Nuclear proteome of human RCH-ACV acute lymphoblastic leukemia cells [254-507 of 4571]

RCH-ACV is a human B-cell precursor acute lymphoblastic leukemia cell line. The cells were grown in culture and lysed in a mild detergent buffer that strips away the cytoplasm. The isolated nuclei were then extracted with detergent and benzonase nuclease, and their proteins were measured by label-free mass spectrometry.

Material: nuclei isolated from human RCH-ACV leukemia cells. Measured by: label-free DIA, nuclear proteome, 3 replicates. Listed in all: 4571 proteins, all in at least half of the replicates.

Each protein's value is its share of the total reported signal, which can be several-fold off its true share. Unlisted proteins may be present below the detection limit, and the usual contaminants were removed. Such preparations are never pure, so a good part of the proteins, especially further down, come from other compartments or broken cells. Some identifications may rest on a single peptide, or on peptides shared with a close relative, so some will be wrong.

- Cleavage stimulation factor subunit 3 (CSTF3) [Q12996]; 0.06%, known location: nucleus
- Valine--tRNA ligase (VARS1) [P26640]; 0.059%
- Cytochrome c oxidase subunit 7A2, mitochondrial (COX7A2) [P14406]; 0.059%, known location: mitochondrion
- Proliferating cell nuclear antigen (PCNA) [P12004]; 0.059%, known location: nucleus
- SUN domain-containing protein 2 (SUN2) [Q9UH99]; 0.058%, known location: nucleus and endosome membrane
- Translation machinery-associated protein 7 (TMA7) [Q9Y2S6]; 0.058%
- DNA replication licensing factor MCM5 (MCM5) [P33992]; 0.058%, known location: nucleus and chromosome
- Heterogeneous nuclear ribonucleoprotein H2 (HNRNPH2) [P55795]; 0.058%, known location: nucleus and nucleoplasm
- Clathrin light chain A (CLTA) [P09496]; 0.058%, known location: cytoplasmic vesicle membrane and membrane
- Spermatid perinuclear RNA-binding protein (STRBP) [Q96SI9]; 0.058%, known location: cytoplasm
- Cleavage stimulation factor subunit 1 (CSTF1) [Q05048]; 0.057%, known location: nucleus
- Calcium homeostasis endoplasmic reticulum protein (CHERP) [Q8IWX8]; 0.057%, known location: cytoplasm and perinuclear region
- DNA replication licensing factor MCM3 (MCM3) [P25205]; 0.057%, known location: nucleus and chromosome
- Protein FAM98B (FAM98B) [Q52LJ0]; 0.057%, known location: nucleus and cytoplasm
- Transcriptional repressor p66-alpha (GATAD2A) [Q86YP4]; 0.056%, known location: nucleus and chromosome
- PHD finger protein 6 (PHF6) [Q8IWS0]; 0.056%, known location: nucleus and nucleolus
- ADP/ATP translocase 3 (SLC25A6) [P12236]; 0.056%, known location: mitochondrion and membrane
- Serine/threonine-protein phosphatase PP1-alpha catalytic subunit (PPP1CA) [P62136]; 0.056%, known location: cytoplasm and nucleus
- Dolichyl-diphosphooligosaccharide--protein glycosyltransferase subunit 1 (RPN1) [P04843]; 0.056%, known location: endoplasmic reticulum and melanosome
- Cleavage and polyadenylation specificity factor subunit 1 (CPSF1) [Q10570]; 0.055%, known location: nucleus and nucleoplasm
- Elongation factor 1-beta (EEF1B2) [P24534]; 0.055%
- Probable ATP-dependent RNA helicase DDX23 (DDX23) [Q9BUQ8]; 0.055%, known location: nucleus and chromosome
- Bcl-2-associated transcription factor 1 (BCLAF1) [Q9NYF8]; 0.055%, known location: cytoplasm and nucleus
- Peptidyl-prolyl cis-trans isomerase A (PPIA) [P62937]; 0.055%, known location: cytoplasm and secreted
- Eukaryotic translation initiation factor 3 subunit D (EIF3D) [O15371]; 0.055%, known location: cytoplasm
- Transformer-2 protein homolog alpha (TRA2A) [Q13595]; 0.054%, known location: nucleus
- Protein Red (IK) [Q13123]; 0.054%, known location: nucleus and nucleoplasm
- Dolichyl-diphosphooligosaccharide--protein glycosyltransferase 48 kDa subunit (DDOST) [P39656]; 0.054%, known location: endoplasmic reticulum
- Poly(U)-binding-splicing factor PUF60 (PUF60) [Q9UHX1]; 0.054%, known location: nucleus
- Zinc finger RNA-binding protein (ZFR) [Q96KR1]; 0.054%, known location: nucleus and cytoplasm
- ATP-binding cassette sub-family F member 1 (ABCF1) [Q8NE71]; 0.053%, known location: cytoplasm and nucleus
- Importin subunit beta-1 (KPNB1) [Q14974]; 0.053%, known location: cytoplasm and nucleus
- ATP-dependent RNA helicase DDX1 (DDX1) [Q92499]; 0.053%, known location: nucleus and cytoplasm
- Polymerase delta-interacting protein 3 (POLDIP3) [Q9BY77]; 0.053%, known location: nucleus and cytoplasm
- Protein disulfide-isomerase A6 (PDIA6) [Q15084]; 0.053%, known location: endoplasmic reticulum and cell membrane
- ATPase family AAA domain-containing protein 3A (ATAD3A) [Q9NVI7]; 0.053%, known location: mitochondrion
- SWI/SNF-related matrix-associated actin-dependent regulator of chromatin subfamily B member 1 (SMARCB1) [Q12824]; 0.052%, known location: nucleus
- ATP-binding cassette sub-family E member 1 (ABCE1) [P61221]; 0.052%, known location: cytoplasm and mitochondrion
- WW domain-binding protein 11 (WBP11) [Q9Y2W2]; 0.052%, known location: nucleus and cytoplasm
- 10 kDa heat shock protein, mitochondrial (HSPE1) [P61604]; 0.052%, known location: mitochondrion
- DnaJ homolog subfamily C member 8 (DNAJC8) [O75937]; 0.052%, known location: nucleus
- Pre-mRNA 3'-end-processing factor FIP1 (FIP1L1) [Q6UN15]; 0.052%, known location: nucleus
- Actin-like protein 6A (ACTL6A) [O96019]; 0.052%, known location: nucleus
- Eukaryotic translation initiation factor 2 subunit 1 (EIF2S1) [P05198]; 0.052%, known location: cytoplasm and stress granule
- Telomeric repeat-binding factor 2-interacting protein 1 (TERF2IP) [Q9NYB0]; 0.052%, known location: nucleus and cytoplasm
- Protein LYRIC (MTDH) [Q86UE4]; 0.051%, known location: endoplasmic reticulum and nucleus
- 14-3-3 protein zeta/delta (YWHAZ) [P63104]; 0.051%, known location: cytoplasm and melanosome
- Protein transport protein Sec61 subunit beta (SEC61B) [P60468]; 0.051%, known location: endoplasmic reticulum
- Importin subunit alpha-1 (KPNA2) [P52292]; 0.051%, known location: cytoplasm and nucleus
- RuvB-like 2 (RUVBL2) [Q9Y230]; 0.051%, known location: nucleus and nucleoplasm
- U4/U6.U5 tri-snRNP-associated protein 1 (SART1) [O43290]; 0.05%, known location: nucleus
- Engulfment and cell motility protein 1 (ELMO1) [Q92556]; 0.05%, known location: cytoplasm and cell membrane
- Lymphoid-specific helicase (HELLS) [Q9NRZ9]; 0.05%, known location: nucleus
- Interferon regulatory factor 2-binding protein 2 (IRF2BP2) [Q7Z5L9]; 0.05%, known location: cytoplasm and nucleus
- Apoptotic chromatin condensation inducer in the nucleus (ACIN1) [Q9UKV3]; 0.05%, known location: nucleus and nucleoplasm
- RNA-splicing ligase RtcB homolog (RTCB) [Q9Y3I0]; 0.049%, known location: nucleus and cytoplasm
- Exosome RNA helicase MTR4 (MTREX) [P42285]; 0.049%, known location: nucleus and nucleoplasm
- NADH dehydrogenase [ubiquinone] 1 beta subcomplex subunit 4 (NDUFB4) [O95168]; 0.049%, known location: mitochondrion
- Spliceosome-associated protein CWC15 homolog (CWC15) [Q9P013]; 0.049%, known location: nucleus
- Cell division cycle and apoptosis regulator protein 1 (CCAR1) [Q8IX12]; 0.049%, known location: cytoplasm and perinuclear region
- Cyclin-dependent kinase 1 (CDK1) [P06493]; 0.049%, known location: nucleus and cytoplasm
- Splicing factor 3A subunit 3 (SF3A3) [Q12874]; 0.049%, known location: nucleus
- Nuclear cap-binding protein subunit 1 (NCBP1) [Q09161]; 0.049%, known location: nucleus and cytoplasm
- Nucleolysin TIAR (TIAL1) [Q01085]; 0.049%, known location: nucleus and cytoplasm
- Ras GTPase-activating protein-binding protein 1 (G3BP1) [Q13283]; 0.049%, known location: cytoplasm and cytosol
- Tyrosine-protein phosphatase non-receptor type 6 (PTPN6) [P29350]; 0.048%, known location: cytoplasm and nucleus
- U4/U6 small nuclear ribonucleoprotein Prp3 (PRPF3) [O43395]; 0.048%, known location: nucleus
- Heat shock protein HSP 90-alpha (HSP90AA1) [P07900]; 0.048%, known location: nucleus and cytoplasm
- Peroxisomal multifunctional enzyme type 2 (HSD17B4) [P51659]; 0.048%, known location: peroxisome
- RNA-binding protein 8A (RBM8A) [Q9Y5S9]; 0.048%, known location: nucleus and cytoplasm
- Cytochrome c1, heme protein, mitochondrial (CYC1) [P08574]; 0.048%, known location: mitochondrion
- Actin-related protein 2/3 complex subunit 2 (ARPC2) [O15144]; 0.048%, known location: cytoplasm and cytoskeleton
- Nucleoprotein TPR (TPR) [P12270]; 0.048%, known location: nucleus and nuclear pore complex
- Actin-related protein 2/3 complex subunit 5 (ARPC5) [O15511]; 0.048%, known location: cytoplasm and cytoskeleton
- Hexokinase-2 (HK2) [P52789]; 0.047%, known location: mitochondrion and cytoplasm
- Cytoskeleton-associated protein 5 (CKAP5) [Q14008]; 0.047%, known location: cytoplasm and cytoskeleton
- Vesicle-associated membrane protein-associated protein A (VAPA) [Q9P0L0]; 0.047%, known location: endoplasmic reticulum and cell membrane
- Small ribosomal subunit protein eS25 (RPS25) [P62851]; 0.047%, known location: cytoplasm
- DNA-3-methyladenine glycosylase (MPG) [P29372]; 0.047%, known location: cytoplasm and mitochondrion
- Activity-dependent neuroprotector homeobox protein (ADNP) [Q9H2P0]; 0.047%, known location: nucleus and chromosome
- Actin-related protein 3 (ACTR3) [P61158]; 0.047%, known location: cytoplasm and cytoskeleton
- Splicing factor 3B subunit 4 (SF3B4) [Q15427]; 0.047%, known location: nucleus
- Sex comb on midleg-like protein 2 (SCML2) [Q9UQR0]; 0.047%, known location: nucleus
- NADH dehydrogenase [ubiquinone] flavoprotein 2, mitochondrial (NDUFV2) [P19404]; 0.047%, known location: mitochondrion
- Polypyrimidine tract-binding protein 2 (PTBP2) [Q9UKA9]; 0.047%, known location: nucleus
- Hexokinase-1 (HK1) [P19367]; 0.047%, known location: mitochondrion and cytoplasm
- Regulator of chromosome condensation (RCC1) [P18754]; 0.047%, known location: nucleus and chromosome
- Serine/threonine-protein phosphatase PGAM5, mitochondrial (PGAM5) [Q96HS1]; 0.047%, known location: mitochondrion
- Lysine-specific histone demethylase 1A (KDM1A) [O60341]; 0.046%, known location: nucleus and chromosome
- RNA-binding protein 15 (RBM15) [Q96T37]; 0.046%, known location: nucleus and nucleoplasm
- Splicing factor U2AF 35 kDa subunit (U2AF1) [Q01081]; 0.046%, known location: nucleus
- Zinc finger CCCH domain-containing protein 4 (ZC3H4) [Q9UPT8]; 0.046%, known location: chromosome
- ATP-dependent DNA helicase Q1 (RECQL) [P46063]; 0.046%, known location: nucleus
- Bromodomain-containing protein 4 (BRD4) [O60885]; 0.046%, known location: nucleus and chromosome
- NADH dehydrogenase [ubiquinone] 1 beta subcomplex subunit 10 (NDUFB10) [O96000]; 0.046%, known location: mitochondrion
- Endoplasmic reticulum chaperone BiP (HSPA5) [P11021]; 0.045%, known location: endoplasmic reticulum and melanosome
- Methyl-CpG-binding domain protein 3 (MBD3) [O95983]; 0.045%, known location: nucleus and chromosome
- NHP2-like protein 1 (SNU13) [P55769]; 0.045%, known location: nucleus and nucleolus
- NAD(P) transhydrogenase, mitochondrial (NNT) [Q13423]; 0.045%, known location: mitochondrion
- NADH dehydrogenase [ubiquinone] 1 alpha subcomplex subunit 9, mitochondrial (NDUFA9) [Q16795]; 0.045%, known location: mitochondrion
- Transcriptional repressor p66-beta (GATAD2B) [Q8WXI9]; 0.045%, known location: nucleus and chromosome
- Structural maintenance of chromosomes protein 4 (SMC4) [Q9NTJ3]; 0.045%, known location: nucleus and cytoplasm
- SAFB-like transcription modulator (SLTM) [Q9NWH9]; 0.045%, known location: nucleus
- Protein arginine N-methyltransferase 1 (PRMT1) [Q99873]; 0.045%, known location: nucleus and nucleoplasm
- Transcriptional repressor protein YY1 (YY1) [P25490]; 0.045%, known location: nucleus
- Mitochondrial import receptor subunit TOM70 (TOMM70) [O94826]; 0.045%, known location: mitochondrion
- Interferon regulatory factor 4 (IRF4) [Q15306]; 0.044%, known location: nucleus and cytoplasm
- Cofilin-1 (CFL1) [P23528]; 0.044%, known location: nucleus and cytoplasm
- Structural maintenance of chromosomes protein 2 (SMC2) [O95347]; 0.044%, known location: nucleus and cytoplasm
- Sorting and assembly machinery component 50 homolog (SAMM50) [Q9Y512]; 0.044%, known location: mitochondrion and cytoplasm
- Mitochondrial import receptor subunit TOM40 homolog (TOMM40) [O96008]; 0.044%, known location: mitochondrion
- 17S U2 SnRNP complex component HTATSF1 (HTATSF1) [O43719]; 0.044%, known location: nucleus and chromosome
- Cysteine and glycine-rich protein 1 (CSRP1) [P21291]; 0.044%, known location: nucleus
- Cytochrome b-c1 complex subunit 7 (UQCRB) [P14927]; 0.043%, known location: mitochondrion
- SERPINE1 mRNA-binding protein 1 (SERBP1) [Q8NC51]; 0.043%, known location: cytoplasm and nucleus
- Basigin (BSG) [P35613]; 0.043%, known location: melanosome and cell membrane
- Stress-induced-phosphoprotein 1 (STIP1) [P31948]; 0.043%, known location: cytoplasm and nucleus
- Apoptosis-inducing factor 1, mitochondrial (AIFM1) [O95831]; 0.042%, known location: mitochondrion and cytoplasm
- Small ribosomal subunit protein uS11 (RPS14) [P62263]; 0.042%, known location: cytoplasm and nucleus
- rRNA 2'-O-methyltransferase fibrillarin (FBL) [P22087]; 0.042%, known location: nucleus and nucleolus
- U4/U6 small nuclear ribonucleoprotein Prp4 (PRPF4) [O43172]; 0.042%, known location: nucleus
- Pre-mRNA-processing factor 40 homolog A (PRPF40A) [O75400]; 0.042%, known location: nucleus
- Heat shock protein HSP 90-beta (HSP90AB1) [P08238]; 0.042%, known location: cytoplasm and melanosome
- Microtubule-associated protein RP/EB family member 1 (MAPRE1) [Q15691]; 0.042%, known location: cytoplasm and cytoskeleton
- Stress-70 protein, mitochondrial (HSPA9) [P38646]; 0.042%, known location: mitochondrion and nucleus
- Exosome complex exonuclease RRP44 (DIS3) [Q9Y2L1]; 0.042%, known location: cytoplasm and nucleus
- 5'-3' exoribonuclease 2 (XRN2) [Q9H0D6]; 0.041%, known location: nucleus and nucleolus
- Cullin-associated NEDD8-dissociated protein 1 (CAND1) [Q86VP6]; 0.041%, known location: cytoplasm and nucleus
- Serine/arginine-rich splicing factor 5 (SRSF5) [Q13243]; 0.041%, known location: nucleus
- SR-related and CTD-associated factor 4 (SCAF4) [O95104]; 0.041%, known location: nucleus
- Paired amphipathic helix protein Sin3a (SIN3A) [Q96ST3]; 0.041%, known location: nucleus and nucleolus
- CUGBP Elav-like family member 2 (CELF2) [O95319]; 0.041%, known location: nucleus and cytoplasm
- Kinesin-like protein KIF22 (KIF22) [Q14807]; 0.04%, known location: nucleus and cytoplasm
- Nuclear cap-binding protein subunit 2 (NCBP2) [P52298]; 0.04%, known location: nucleus and cytoplasm
- Eukaryotic translation initiation factor 3 subunit A (EIF3A) [Q14152]; 0.04%, known location: cytoplasm
- Paired box protein Pax-5 (PAX5) [Q02548]; 0.04%, known location: nucleus
- Dolichyl-diphosphooligosaccharide--protein glycosyltransferase subunit STT3B (STT3B) [Q8TCJ2]; 0.04%, known location: endoplasmic reticulum
- DNA replication licensing factor MCM4 (MCM4) [P33991]; 0.04%, known location: nucleus and chromosome
- Flap endonuclease 1 (FEN1) [P39748]; 0.04%, known location: nucleus and nucleolus
- Cyclin-dependent kinase 2 (CDK2) [P24941]; 0.039%, known location: cytoplasm and cytoskeleton
- Cytoplasmic dynein 1 heavy chain 1 (DYNC1H1) [Q14204]; 0.039%, known location: cytoplasm and cytoskeleton
- E3 ubiquitin-protein ligase HERC2 (HERC2) [O95714]; 0.039%, known location: cytoplasm and cytoskeleton
- RNA transcription, translation and transport factor protein (RTRAF) [Q9Y224]; 0.039%, known location: nucleus and cytoplasm
- PHD finger-like domain-containing protein 5A (PHF5A) [Q7RTV0]; 0.039%, known location: nucleus
- Septin-11 (SEPTIN11) [Q9NVA2]; 0.039%, known location: cytoplasm and cytoskeleton
- Uncharacterized protein C8orf34 (C8orf34) [Q49A92]; 0.039%
- Single-stranded DNA-binding protein, mitochondrial (SSBP1) [Q04837]; 0.038%, known location: mitochondrion
- SNW domain-containing protein 1 (SNW1) [Q13573]; 0.038%, known location: nucleus
- FACT complex subunit SSRP1 (SSRP1) [Q08945]; 0.038%, known location: nucleus and nucleolus
- Cyclic AMP-responsive element-binding protein 1 (CREB1) [P16220]; 0.038%, known location: nucleus
- Growth hormone-inducible transmembrane protein (GHITM) [Q9H3K2]; 0.038%, known location: mitochondrion
- Cysteine and glycine-rich protein 2 (CSRP2) [Q16527]; 0.038%, known location: nucleus
- SURP and G-patch domain-containing protein 1 (SUGP1) [Q8IWZ8]; 0.038%, known location: nucleus
- Cell division cycle 5-like protein (CDC5L) [Q99459]; 0.038%, known location: nucleus and cytoplasm
- Integrin-linked kinase-associated serine/threonine phosphatase 2C (ILKAP) [Q9H0C8]; 0.038%, known location: cytoplasm
- Cytochrome b-c1 complex subunit 9 (UQCR10) [Q9UDW1]; 0.038%, known location: mitochondrion
- Acetyl-CoA acetyltransferase, mitochondrial (ACAT1) [P24752]; 0.038%, known location: mitochondrion
- YLP motif-containing protein 1 (YLPM1) [P49750]; 0.037%, known location: nucleus
- NACA; 0.037%
- Tricarboxylate transport protein, mitochondrial (SLC25A1) [P53007]; 0.037%, known location: mitochondrion
- Ribosome-binding protein 1 (RRBP1) [Q9P2E9]; 0.037%, known location: endoplasmic reticulum
- DnaJ homolog subfamily A member 1 (DNAJA1) [P31689]; 0.037%, known location: membrane and cytoplasm
- Ran GTPase-activating protein 1 (RANGAP1) [P46060]; 0.036%, known location: cytoplasm and nucleus
- S-phase kinase-associated protein 1 (SKP1) [P63208]; 0.036%
- Cell cycle and apoptosis regulator protein 2 (CCAR2) [Q8N163]; 0.036%, known location: nucleus and cytoplasm
- Very-long-chain (3R)-3-hydroxyacyl-CoA dehydratase 3 (HACD3) [Q9P035]; 0.036%, known location: endoplasmic reticulum
- F-actin-capping protein subunit beta (CAPZB) [P47756]; 0.036%, known location: cytoplasm and cytoskeleton
- KH domain-containing, RNA-binding, signal transduction-associated protein 3 (KHDRBS3) [O75525]; 0.036%, known location: nucleus
- Actin-related protein 2 (ACTR2) [P61160]; 0.036%, known location: cytoplasm and cytoskeleton
- Zinc finger Ran-binding domain-containing protein 2 (ZRANB2) [O95218]; 0.036%, known location: nucleus
- Histone-binding protein RBBP7 (RBBP7) [Q16576]; 0.036%, known location: nucleus
- Ubiquitin-conjugating enzyme E2 A (UBE2A) [P49459]; 0.036%, known location: late endosome and lysosome
- Eukaryotic translation initiation factor 4B (EIF4B) [P23588]; 0.036%
- Pyruvate kinase PKM (PKM) [P14618]; 0.035%, known location: cytoplasm and nucleus
- Cytoskeleton-associated protein 4 (CKAP4) [Q07065]; 0.035%, known location: endoplasmic reticulum and cell membrane
- Large ribosomal subunit protein bL12m (MRPL12) [P52815]; 0.035%, known location: mitochondrion
- Septin-6 (SEPTIN6) [Q14141]; 0.035%, known location: cytoplasm and cytoskeleton
- NADH dehydrogenase [ubiquinone] iron-sulfur protein 2, mitochondrial (NDUFS2) [O75306]; 0.035%, known location: mitochondrion
- Chromobox protein homolog 5 (CBX5) [P45973]; 0.035%, known location: nucleus and chromosome
- Serine/arginine repetitive matrix protein 1 (SRRM1) [Q8IYB3]; 0.035%, known location: nucleus
- Decreased expression in renal and prostate cancer protein (DERPC) [P0CG12]; 0.034%, known location: nucleus
- Ras GTPase-activating-like protein IQGAP1 (IQGAP1) [P46940]; 0.034%, known location: cell membrane and nucleus
- 28S rRNA (cytosine(4447)-C(5))-methyltransferase (NOP2) [P46087]; 0.034%, known location: nucleus and nucleolus
- Mesencephalic astrocyte-derived neurotrophic factor (MANF) [P55145]; 0.034%, known location: secreted and endoplasmic reticulum
- Splicing regulatory glutamine/lysine-rich protein 1 (SREK1) [Q8WXA9]; 0.034%, known location: nucleus
- Malate dehydrogenase, mitochondrial (MDH2) [P40926]; 0.034%, known location: mitochondrion
- Pre-mRNA-splicing factor RBM22 (RBM22) [Q9NW64]; 0.034%, known location: nucleus and cytoplasm
- Dynein light chain 2, cytoplasmic (DYNLL2) [Q96FJ2]; 0.034%, known location: cytoplasm and cytoskeleton
- C-terminal-binding protein 1 (CTBP1) [Q13363]; 0.034%, known location: cytoplasm and nucleus
- NADH dehydrogenase [ubiquinone] 1 alpha subcomplex subunit 13 (NDUFA13) [Q9P0J0]; 0.034%, known location: mitochondrion and nucleus
- Signal recognition particle 9 kDa protein (SRP9) [P49458]; 0.034%, known location: cytoplasm
- Actin-related protein 2/3 complex subunit 1B (ARPC1B) [O15143]; 0.034%, known location: cytoplasm and cytoskeleton
- NADH dehydrogenase [ubiquinone] iron-sulfur protein 8, mitochondrial (NDUFS8) [O00217]; 0.034%, known location: mitochondrion
- Translationally-controlled tumor protein (TPT1) [P13693]; 0.034%, known location: cytoplasm
- DNA damage-binding protein 1 (DDB1) [Q16531]; 0.034%, known location: cytoplasm and nucleus
- Luc7-like protein 3 (LUC7L3) [O95232]; 0.034%, known location: nucleus
- Pyrroline-5-carboxylate reductase 2 (PYCR2) [Q96C36]; 0.034%, known location: cytoplasm and mitochondrion
- Ubiquinone biosynthesis monooxygenase COQ6, mitochondrial (COQ6) [Q9Y2Z9]; 0.034%, known location: mitochondrion and Golgi
- Filamin-B (FLNB) [O75369]; 0.033%, known location: cytoplasm and cell cortex
- Peptidyl-prolyl cis-trans isomerase NIMA-interacting 4 (PIN4) [Q9Y237]; 0.033%, known location: nucleus and nucleolus
- Integrator complex subunit 1 (INTS1) [Q8N201]; 0.033%, known location: nucleus
- Regulator of nonsense transcripts 1 (UPF1) [Q92900]; 0.033%, known location: cytoplasm and p-body
- NADH dehydrogenase [ubiquinone] 1 beta subcomplex subunit 3 (NDUFB3) [O43676]; 0.033%, known location: mitochondrion
- Core-binding factor subunit beta (CBFB) [Q13951]; 0.033%, known location: nucleus
- Mortality factor 4-like protein 1 (MORF4L1) [Q9UBU8]; 0.033%, known location: nucleus
- Phostensin (PPP1R18) [Q6NYC8]; 0.033%, known location: cytoplasm and cytoskeleton
- Zinc finger CCCH domain-containing protein 15 (ZC3H15) [Q8WU90]; 0.033%, known location: cytoplasm and nucleus
- CGG triplet repeat-binding protein 1 (CGGBP1) [Q9UFW8]; 0.033%, known location: nucleus
- Leucine--tRNA ligase, cytoplasmic (LARS1) [Q9P2J5]; 0.033%, known location: cytoplasm
- NADH dehydrogenase [ubiquinone] 1 alpha subcomplex subunit 8 (NDUFA8) [P51970]; 0.033%, known location: mitochondrion
- Friend leukemia integration 1 transcription factor (FLI1) [Q01543]; 0.033%, known location: nucleus
- Sorbin and SH3 domain-containing protein 1 (SORBS1) [Q9BX66]; 0.033%, known location: cell junction and adherens junction
- Copine-3 (CPNE3) [O75131]; 0.033%, known location: nucleus and cytoplasm
- Eukaryotic translation initiation factor 3 subunit H (EIF3H) [O15372]; 0.033%, known location: cytoplasm
- AT-rich interactive domain-containing protein 1B (ARID1B) [Q8NFD5]; 0.033%, known location: nucleus
- Developmentally-regulated GTP-binding protein 1 (DRG1) [Q9Y295]; 0.033%, known location: nucleus and cytoplasm
- Protein disulfide-isomerase A3 (PDIA3) [P30101]; 0.032%, known location: endoplasmic reticulum and melanosome
- ADP-ribosylation factor-like protein 6-interacting protein 6 (ARL6IP6) [Q8N6S5]; 0.032%, known location: nucleus
- Polyadenylate-binding protein 1 (PABPC1) [P11940]; 0.032%, known location: cytoplasm and stress granule
- CD2 antigen cytoplasmic tail-binding protein 2 (CD2BP2) [O95400]; 0.032%, known location: cytoplasm and nucleus
- Zinc finger CCCH domain-containing protein 11A (ZC3H11A) [O75152]; 0.032%, known location: nucleus
- Replication protein A 70 kDa DNA-binding subunit (RPA1) [P27694]; 0.032%, known location: nucleus and pml body
- Polypyrimidine tract-binding protein 3 (PTBP3) [O95758]; 0.032%
- Non-histone chromosomal protein HMG-14 (HMGN1) [P05114]; 0.032%, known location: nucleus and cytoplasm
- Chromosome alignment-maintaining phosphoprotein 1 (CHAMP1) [Q96JM3]; 0.032%, known location: nucleus and chromosome
- U2 small nuclear ribonucleoprotein B'' (SNRPB2) [P08579]; 0.032%, known location: nucleus
- Heat shock 70 kDa protein 6 (HSPA6) [P17066]; 0.032%
- NADH dehydrogenase [ubiquinone] iron-sulfur protein 7, mitochondrial (NDUFS7) [O75251]; 0.032%, known location: mitochondrion
- Constitutive coactivator of PPAR-gamma-like protein 1 (FAM120A) [Q9NZB2]; 0.032%, known location: cytoplasm and cell membrane
- Cold shock domain-containing protein E1 (CSDE1) [O75534]; 0.032%, known location: cytoplasm and stress granule
- Nitric oxide synthase-interacting protein (NOSIP) [Q9Y314]; 0.032%, known location: cytoplasm and nucleus
- Microtubule-associated protein 4 (MAP4) [P27816]; 0.032%, known location: cytoplasm and cytoskeleton
- Hepatoma-derived growth factor-related protein 2 (HDGFL2) [Q7Z4V5]; 0.031%, known location: nucleus and cytoplasm
- NADH dehydrogenase [ubiquinone] 1 alpha subcomplex subunit 2 (NDUFA2) [O43678]; 0.031%, known location: mitochondrion
- Septin-1 (SEPTIN1) [Q8WYJ6]; 0.031%, known location: cytoplasm and cytoskeleton
- C-terminal-binding protein 2 (CTBP2) [P56545]; 0.031%, known location: nucleus and synapse
- Glutathione S-transferase 3, mitochondrial (MGST3) [O14880]; 0.031%, known location: mitochondrion
- Dolichyl-diphosphooligosaccharide--protein glycosyltransferase subunit STT3A (STT3A) [P46977]; 0.031%, known location: endoplasmic reticulum
- Metastasis-associated protein MTA1 (MTA1) [Q13330]; 0.031%, known location: nucleus and cytoplasm
- Small ubiquitin-related modifier 1 (SUMO1) [P63165]; 0.031%, known location: nucleus and cytoplasm
- Y-box-binding protein 3 (YBX3) [P16989]; 0.031%, known location: cytoplasm and nucleus
- 3-ketoacyl-CoA thiolase, mitochondrial (ACAA2) [P42765]; 0.031%, known location: mitochondrion
- 3-hydroxyacyl-CoA dehydrogenase type-2 (HSD17B10) [Q99714]; 0.031%, known location: mitochondrion
- SURP and G-patch domain-containing protein 2 (SUGP2) [Q8IX01]; 0.031%, known location: nucleus
- Thioredoxin-related transmembrane protein 4 (TMX4) [Q9H1E5]; 0.031%, known location: nucleus and endoplasmic reticulum
- Ribonucleoside-diphosphate reductase large subunit (RRM1) [P23921]; 0.031%, known location: cytoplasm
- Eukaryotic peptide chain release factor subunit 1 (ETF1) [P62495]; 0.031%, known location: cytoplasm
- HLA class II histocompatibility antigen gamma chain (CD74) [P04233]; 0.031%, known location: cell membrane and endoplasmic reticulum
- RNA-binding protein 26 (RBM26) [Q5T8P6]; 0.03%
- Tropomyosin alpha-4 chain (TPM4) [P67936]; 0.03%, known location: cytoplasm and cytoskeleton
- SWI/SNF-related matrix-associated actin-dependent regulator of chromatin subfamily D member 1 (SMARCD1) [Q96GM5]; 0.03%, known location: nucleus
- Microfibrillar-associated protein 1 (MFAP1) [P55081]; 0.03%, known location: nucleus
- Nucleolar RNA helicase 2 (DDX21) [Q9NR30]; 0.03%, known location: nucleus and nucleolus
- NADH dehydrogenase [ubiquinone] 1 alpha subcomplex subunit 11 (NDUFA11) [Q86Y39]; 0.03%, known location: mitochondrion